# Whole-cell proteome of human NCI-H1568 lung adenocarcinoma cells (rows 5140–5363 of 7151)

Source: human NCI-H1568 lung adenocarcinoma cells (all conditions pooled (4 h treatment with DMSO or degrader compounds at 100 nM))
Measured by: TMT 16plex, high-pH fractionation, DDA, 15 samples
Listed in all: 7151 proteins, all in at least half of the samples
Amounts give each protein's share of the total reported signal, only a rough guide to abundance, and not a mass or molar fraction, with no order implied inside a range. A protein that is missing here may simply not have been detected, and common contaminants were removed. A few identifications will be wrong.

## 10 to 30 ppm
gene name	accession	protein
ACD	Q96AP0	Adrenocortical dysplasia protein homolog
ACOT11	Q8WXI4	Acyl-coenzyme A thioesterase 11
ALAD	P13716	Delta-aminolevulinic acid dehydratase
ALG3	Q92685	Dol-P-Man:Man(5)GlcNAc(2)-PP-Dol alpha-1,3-mannosyltransferase
ALG9	Q9H6U8	Alpha-1,2-mannosyltransferase ALG9
AMMECR1	Q9Y4X0	Nuclear protein AMMECR1
ANTXR1	Q9H6X2	Anthrax toxin receptor 1
ARFRP1	Q13795	ADP-ribosylation factor-related protein 1
ARHGAP27	Q6ZUM4	Rho GTPase-activating protein 27
ARHGAP39	Q9C0H5	Rho GTPase-activating protein 39
ARHGAP45	Q92619	Rho GTPase-activating protein 45
ARHGEF10L	Q9HCE6	Rho guanine nucleotide exchange factor 10-like protein
ARHGEF3	Q9NR81	Rho guanine nucleotide exchange factor 3
ARL6IP4	Q66PJ3	ADP-ribosylation factor-like protein 6-interacting protein 4
ATP5F1D	P30049	ATP synthase F(1) complex subunit delta, mitochondrial
ATP7A	Q04656	Copper-transporting ATPase 1
ATR	Q13535	Serine/threonine-protein kinase ATR
B4GALNT1	Q00973	Beta-1,4 N-acetylgalactosaminyltransferase 1
BDH2	Q9BUT1	Dehydrogenase/reductase SDR family member 6
BEND3	Q5T5X7	BEN domain-containing protein 3
BICD1	Q96G01	Protein bicaudal D homolog 1
BRPF1	P55201	Peregrin
BTN2A1	Q7KYR7	Butyrophilin subfamily 2 member A1
C2orf49	Q9BVC5	Ashwin
C6orf120	Q7Z4R8	UPF0669 protein C6orf120
CARD19	Q96LW7	Caspase recruitment domain-containing protein 19
CAVIN3	Q969G5	Caveolae-associated protein 3
CCN2	P29279	CCN family member 2
CDS1	Q92903	Phosphatidate cytidylyltransferase 1
CDS2	O95674	Phosphatidate cytidylyltransferase 2
CEP170	Q5SW79	Centrosomal protein of 170 kDa
CEP43	O95684	Centrosomal protein 43
CERS1	P27544	Ceramide synthase 1
CHRAC1	Q9NRG0	Chromatin accessibility complex protein 1
CISD3	P0C7P0	CDGSH iron-sulfur domain-containing protein 3, mitochondrial
CLK1	P49759	Dual specificity protein kinase CLK1
CRYBG1	Q9Y4K1	Beta/gamma crystallin domain-containing protein 1
CSRP2	Q16527	Cysteine and glycine-rich protein 2
CST6	Q15828	Cystatin-M
CYBC1	Q9BQA9	Cytochrome b-245 chaperone 1
DAP	P51397	Death-associated protein 1
DCAF8	Q5TAQ9	DDB1- and CUL4-associated factor 8
DCAKD	Q8WVC6	Dephospho-CoA kinase domain-containing protein
DDX28	Q9NUL7	Probable ATP-dependent RNA helicase DDX28
DECR2	Q9NUI1	Peroxisomal 2,4-dienoyl-CoA reductase [(3E)-enoyl-CoA-producing]
DENND4A	Q7Z401	C-myc promoter-binding protein
DENND4B	O75064	DENN domain-containing protein 4B
DPY19L4	Q7Z388	Probable C-mannosyltransferase DPY19L4
DTL	Q9NZJ0	Denticleless protein homolog
DVL2	O14641	Segment polarity protein dishevelled homolog DVL-2
EEPD1	Q7L9B9	Endonuclease/exonuclease/phosphatase family domain-containing protein 1
ELP4	Q96EB1	Elongator complex protein 4
ENTPD5	O75356	Nucleoside diphosphate phosphatase ENTPD5
ENY2	Q9NPA8	Transcription and mRNA export factor ENY2
EOGT	Q5NDL2	EGF domain-specific O-linked N-acetylglucosamine transferase
EPHX1	P07099	Epoxide hydrolase 1
EPM2AIP1	Q7L775	EPM2A-interacting protein 1
ERBB2	P04626	Receptor tyrosine-protein kinase erbB-2
FAM111A	Q96PZ2	Serine protease FAM111A
FARS2	O95363	Phenylalanine--tRNA ligase, mitochondrial
FBN2	P35556	Fibrillin-2
FDX1	P10109	Adrenodoxin, mitochondrial
FOSL2	P15408	Fos-related antigen 2
FOXJ3	Q9UPW0	Forkhead box protein J3
FOXO3	O43524	Forkhead box protein O3
FREM2	Q5SZK8	FRAS1-related extracellular matrix protein 2
GALT	P07902	Galactose-1-phosphate uridylyltransferase
GATAD1	Q8WUU5	GATA zinc finger domain-containing protein 1
GPSM1	Q86YR5	G-protein-signaling modulator 1
GRB10	Q13322	Growth factor receptor-bound protein 10
HAUS5	O94927	HAUS augmin-like complex subunit 5
HINT2	Q9BX68	Adenosine 5'-monophosphoramidase HINT2
IFITM3	Q01628	Interferon-induced transmembrane protein 3
IFT74	Q96LB3	Intraflagellar transport protein 74 homolog
INTS2	Q9H0H0	Integrator complex subunit 2
IRF3	Q14653	Interferon regulatory factor 3
JMY	Q8N9B5	Junction-mediating and -regulatory protein
KAT8	Q9H7Z6	Histone acetyltransferase KAT8
KBTBD2	Q8IY47	Kelch repeat and BTB domain-containing protein 2
KDF1	Q8NAX2	Keratinocyte differentiation factor 1
KLHL9/KLHL13	Q9P2J3	Kelch-like protein 9
LARP1B	Q659C4	La-related protein 1B
LGALS8	O00214	Galectin-8
LIAS	O43766	Lipoyl synthase, mitochondrial
LIN54	Q6MZP7	Protein lin-54 homolog
LSM6	P62312	U6 snRNA-associated Sm-like protein LSm6
MACROD1	Q9BQ69	ADP-ribose glycohydrolase MACROD1
MANBAL	Q9NQG1	Protein MANBAL
MAP4K3	Q8IVH8	Mitogen-activated protein kinase kinase kinase kinase 3
MARVELD3	Q96A59	MARVEL domain-containing protein 3
MASTL	Q96GX5	Serine/threonine-protein kinase greatwall
MATK	P42679	Megakaryocyte-associated tyrosine-protein kinase
MBLAC2	Q68D91	Acyl-coenzyme A thioesterase MBLAC2
MBTPS2	O43462	Membrane-bound transcription factor site-2 protease
MED19	A0JLT2	Mediator of RNA polymerase II transcription subunit 19
MGMT	P16455	Methylated-DNA--protein-cysteine methyltransferase
MICU2	Q8IYU8	Calcium uptake protein 2, mitochondrial
MOB3A	Q96BX8	MOB kinase activator 3A
MPV17	P39210	Mitochondrial inner membrane protein Mpv17
MPV17L2	Q567V2	Mpv17-like protein 2
MRPL35	Q9NZE8	Large ribosomal subunit protein bL35m
MRPL53	Q96EL3	Large ribosomal subunit protein mL53
MRPS16	Q9Y3D3	Small ribosomal subunit protein bS16m
MRPS17	Q9Y2R5	Small ribosomal subunit protein uS17m
MRPS28	Q9Y2Q9	Small ribosomal subunit protein bS1m
MRPS33	Q9Y291	Small ribosomal subunit protein mS33
MT1X/MT1G/MT1M	P80297	Metallothionein-1X
MTFR2	Q6P444	Mitochondrial fission regulator 2
MUC16	Q8WXI7	Mucin-16
MUTYH	Q9UIF7	Adenine DNA glycosylase
NAT1	P18440	Arylamine N-acetyltransferase 1
NEPRO	Q6NW34	Nucleolus and neural progenitor protein
NKIRAS2	Q9NYR9	NF-kappa-B inhibitor-interacting Ras-like protein 2
NOL12	Q9UGY1	Nucleolar protein 12
NPAT	Q14207	Protein NPAT
NUDT12	Q9BQG2	NAD-capped RNA hydrolase NUDT12
NUDT3	O95989	Diphosphoinositol polyphosphate phosphohydrolase 1
PAK1	Q13153	Serine/threonine-protein kinase PAK 1
PARG	Q86W56	Poly(ADP-ribose) glycohydrolase
PDE6D	O43924	Retinal rod rhodopsin-sensitive cGMP 3',5'-cyclic phosphodiesterase subunit delta
PDZD8	Q8NEN9	PDZ domain-containing protein 8
PHACTR4	Q8IZ21	Phosphatase and actin regulator 4
PHF8	Q9UPP1	Histone lysine demethylase PHF8
PHKA2	P46019	Phosphorylase b kinase regulatory subunit alpha, liver isoform
PHLDA2	Q53GA4	Pleckstrin homology-like domain family A member 2
PIGG	Q5H8A4	GPI ethanolamine phosphate transferase 2, catalytic subunit
PLD1	Q13393	Phospholipase D1
PLEKHA1	Q9HB21	Pleckstrin homology domain-containing family A member 1
PLEKHA2	Q9HB19	Pleckstrin homology domain-containing family A member 2
PLEKHG3	A1L390	Pleckstrin homology domain-containing family G member 3
PLEKHM2	Q8IWE5	Pleckstrin homology domain-containing family M member 2
POLE4	Q9NR33	DNA polymerase epsilon subunit 4
POLR2J/POLR2J3/POLR2J2	P52435	DNA-directed RNA polymerase II subunit RPB11-a
PPCDC	Q96CD2	Phosphopantothenoylcysteine decarboxylase
PPP1R11	O60927	E3 ubiquitin-protein ligase PPP1R11
PPP1R3D	O95685	Protein phosphatase 1 regulatory subunit 3D
PPP2R2C	Q9Y2T4	Serine/threonine-protein phosphatase 2A 55 kDa regulatory subunit B gamma isoform
PRCC	Q92733	Proline-rich protein PRCC
PRDM2	Q13029	PR domain zinc finger protein 2
PRELID1	Q9Y255	PRELI domain-containing protein 1, mitochondrial
PRMT6	Q96LA8	Protein arginine N-methyltransferase 6
PSMB10	P40306	Proteasome subunit beta type-10
PTTG1IP	P53801	Pituitary tumor-transforming gene 1 protein-interacting protein
PWWP2A	Q96N64	PWWP domain-containing protein 2A
RAB17	Q9H0T7	Ras-related protein Rab-17
RAB24	Q969Q5	Ras-related protein Rab-24
RABAC1	Q9UI14	Prenylated Rab acceptor protein 1
RAI1	Q7Z5J4	Retinoic acid-induced protein 1
RALBP1	Q15311	RalA-binding protein 1
RANBP6	O60518	Ran-binding protein 6
RC3H1	Q5TC82	Roquin-1
RCC1L	Q96I51	RCC1-like G exchanging factor-like protein
REEP3	Q6NUK4	Receptor expression-enhancing protein 3
RFTN1	Q14699	Raftlin
RMC1	Q96DM3	Regulator of MON1-CCZ1 complex
RND3	P61587	Rho-related GTP-binding protein RhoE
RNF2	Q99496	E3 ubiquitin-protein ligase RING2
RSPRY1	Q96DX4	RING finger and SPRY domain-containing protein 1
RTL8C/RTL8A/RTL8B	A6ZKI3	Retrotransposon Gag-like protein 8C
RUFY3	Q7L099	Protein RUFY3
RUNX3	Q13761	Runt-related transcription factor 3
SAPCD2	Q86UD0	Suppressor APC domain-containing protein 2
SCRN2	Q96FV2	Secernin-2
SDF2	Q99470	Stromal cell-derived factor 2
SERINC1	Q9NRX5	Serine incorporator 1
SH3TC1	Q8TE82	SH3 domain and tetratricopeptide repeat-containing protein 1
SHARPIN	Q9H0F6	Sharpin
SIDT2	Q8NBJ9	SID1 transmembrane family member 2
SLC25A40	Q8TBP6	Mitochondrial glutathione transporter SLC25A40
SLC30A9	Q6PML9	Proton-coupled zinc antiporter SLC30A9, mitochondrial
SLC39A6	Q13433	Zinc transporter ZIP6
SMG6	Q86US8	Telomerase-binding protein EST1A
SMIM12	Q96EX1	Small integral membrane protein 12
SMYD2	Q9NRG4	N-lysine methyltransferase SMYD2
SNAPC1	Q16533	snRNA-activating protein complex subunit 1
SORL1	Q92673	Sortilin-related receptor
STARD3NL	O95772	STARD3 N-terminal-like protein
STX17	P56962	Syntaxin-17
SURF1	Q15526	Surfeit locus protein 1
SURF2	Q15527	Surfeit locus protein 2
SYTL4	Q96C24	Synaptotagmin-like protein 4
SZT2	Q5T011	KICSTOR complex protein SZT2
TBCK	Q8TEA7	TBC domain-containing protein kinase-like protein
TCIRG1	Q13488	V-type proton ATPase 116 kDa subunit a 3
TFPT	P0C1Z6	TCF3 fusion partner
THTPA	Q9BU02	Thiamine-triphosphatase
TIMM8B	Q9Y5J9	Mitochondrial import inner membrane translocase subunit Tim8 B
TIMMDC1	Q9NPL8	Complex I assembly factor TIMMDC1, mitochondrial
TM7SF2	O76062	Delta(14)-sterol reductase TM7SF2
TMBIM1	Q969X1	Protein lifeguard 3
TMEM132A	Q24JP5	Transmembrane protein 132A
TMEM185B/TMEM185A	Q9H7F4	Transmembrane protein 185B
TMEM192	Q8IY95	Transmembrane protein 192
TMEM41B	Q5BJD5	Transmembrane protein 41B
TNRC6B	Q9UPQ9	Trinucleotide repeat-containing gene 6B protein
TRAF6	Q9Y4K3	TNF receptor-associated factor 6
TRAPPC5	Q8IUR0	Trafficking protein particle complex subunit 5
TRIM38	O00635	E3 ubiquitin-protein ligase TRIM38
TRIM44	Q96DX7	Tripartite motif-containing protein 44
TRMU	O75648	Mitochondrial tRNA-specific 2-thiouridylase 1
TRUB1	Q8WWH5	Pseudouridylate synthase TRUB1
TSC22D2	O75157	TSC22 domain family protein 2
TSPAN6	O43657	Tetraspanin-6
TXNIP	Q9H3M7	Thioredoxin-interacting protein
UBE2G2	P60604	Ubiquitin-conjugating enzyme E2 G2
UIMC1	Q96RL1	BRCA1-A complex subunit RAP80
ULK3	Q6PHR2	Serine/threonine-protein kinase ULK3
UQCC2	Q9BRT2	Ubiquinol-cytochrome c reductase complex assembly factor 2
UVRAG	Q9P2Y5	UV radiation resistance-associated gene protein
WAC	Q9BTA9	WW domain-containing adapter protein with coiled-coil
WARS2	Q9UGM6	Tryptophan--tRNA ligase, mitochondrial
WDR24	Q96S15	GATOR2 complex protein WDR24
ZBED1	O96006	E3 SUMO-protein ligase ZBED1
ZC3H8	Q8N5P1	Zinc finger CCCH domain-containing protein 8
ZDHHC17	Q8IUH5	Palmitoyltransferase ZDHHC17
ZFAND2B	Q8WV99	AN1-type zinc finger protein 2B
ZFAND6	Q6FIF0	AN1-type zinc finger protein 6
ZFPL1	O95159	Zinc finger protein-like 1
ZMIZ1	Q9ULJ6	Zinc finger MIZ domain-containing protein 1
ZNF579	Q8NAF0	Zinc finger protein 579
ZNF592	Q92610	Zinc finger protein 592
ZNF654	Q8IZM8	Zinc finger protein 654
ZNHIT3	Q15649	Zinc finger HIT domain-containing protein 3
ZNRD2	O60232	Protein ZNRD2